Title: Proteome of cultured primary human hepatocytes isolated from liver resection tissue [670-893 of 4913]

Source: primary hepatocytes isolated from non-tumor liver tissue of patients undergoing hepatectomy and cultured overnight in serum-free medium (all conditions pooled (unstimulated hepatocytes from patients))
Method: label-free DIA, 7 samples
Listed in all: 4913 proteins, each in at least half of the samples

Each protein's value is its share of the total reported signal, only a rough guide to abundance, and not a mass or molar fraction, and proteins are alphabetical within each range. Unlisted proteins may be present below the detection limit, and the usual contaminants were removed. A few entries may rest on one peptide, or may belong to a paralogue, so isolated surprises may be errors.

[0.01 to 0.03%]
AADAT
AARS1
ACAD11
ACOX1
ACP1
ACSM3
ACSS2
ACSS3
ACTR3
ADHFE1
ADK
AGXT2
AHNAK
AKAP12
AMPD2
ANXA11
ANXA7
APOA1
APOD
APOH
ARCN1
ARF4
ARL6IP5
ARPC3
ARSL
ASAH1
ASGR1
ATIC
ATP5F1D
BCKDHA
BSG
C10orf67
C4A
CALD1
CAP1
CAPZA1
CARHSP1
CBR4
CCT4
CCT5
CCT7
CERS2
CHD6
CLU
CNPY2
COPB2
COPG1
CORO1B
COX5A
COX6A1
COX6B1
COX7C
CPNE3
CPOX
CPPED1
CPT1A
CRAT
CYB5R1
CYP51A1
DAO
DARS1
DBT
DECR2
DHCR24
DHTKD1
DIABLO
DNPH1
ECHDC1
EIF2S1
EIF3C
ENTPD5
ERGIC1
ERLIN2
ERO1A
EZR
FDX1
FGA
FKBP3
FLNB
GBP1
GDA
GFPT1
GLYATL1
GNPNAT1
GRPEL1
GSTT1
HDGF
HEBP1
HIGD1A
HLA-A
HLA-B
HLA-C
HMGB1
HNRNPA1
HNRNPAB
HNRNPD
HNRNPH1
HNRNPL
IDI1
KHSRP
LGALS4
LHPP
LMNB1
LRPPRC
LTA4H
LYPLA1
MAT2A
MAT2B
MMAB
MPDU1
MSN
MT-ATP6
MTARC1
MTDH
MTHFS
MX1
MYO1B
NANS
NAPA
NAXE
NDUFA12
NDUFA2
NDUFB11
NDUFB2
NDUFB3
NDUFB4
NDUFB8
NDUFC2
NDUFS2
NIPSNAP3A
NIT1
NQO2
NSDHL
OPLAH
PA2G4
PAICS
PAPSS2
PCK1
PCYOX1
PDCD6IP
PDHB
PDLIM1
PGAM5
PLPBP
PLS3
PNP
PPA2
PPP2R1A
PRKAA1
PRKAR2A
PROX1
PRXL2A
PSMA2
PSMA3
PSMA5
PSMC1
PSMC2
PSMC4
PSMD5
PSME2
PTBP1
PXMP2
QNG1
RAB14
RAB7A
RABIF
RAD23B
RANBP1
RAP1B
RBP5
RCN1
RHOA
RMDN3
RPL24
RPL28
RPL35A
RPS11
RPS21
RPS23
RTN4
SAT2
SCARB1
SCARB2
SCO1
SEC22B
SEC23A
SEC31A
SEC61B
SERPING1
SFXN2
SHPRH
SLC25A22
SLC27A2
SLC2A2
SLC39A14
SMARCD2
SNRNP70
SNRPD3
SORBS2
SPCS2
SQSTM1
SRC
SRSF2
SRSF7
STBD1
STT3B
SUB1
SUCLA2
TARS1
TBC1D15
TFG
THEM6
TIMM17B
TLN1
TRAV12-3
TXNL1
UBE2V1
UGGT1
UQCR10
UQCRB
USP9X
VAT1
XRCC5
YWHAB